# Chlorocebus sabaeus GLUL (Glutamine synthetase) [A0A0D9RJ85]

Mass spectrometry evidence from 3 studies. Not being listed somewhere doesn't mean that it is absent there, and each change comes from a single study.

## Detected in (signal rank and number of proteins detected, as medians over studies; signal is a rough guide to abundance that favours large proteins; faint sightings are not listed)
- Vero E6 cells	no. 2400 of 5100 (2 studies, 2100 to 2600)
- Vero E6 cells (Chlorocebus sabaeus with Severe acute respiratory syndrome coronavirus 2)	no. 3000 of 4400 (3 studies, 2100 to 3300)

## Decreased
- Vero E6 African green monkey kidney cells | SARS-CoV-2 infection (24 h) vs mock | 1.5× (n=3)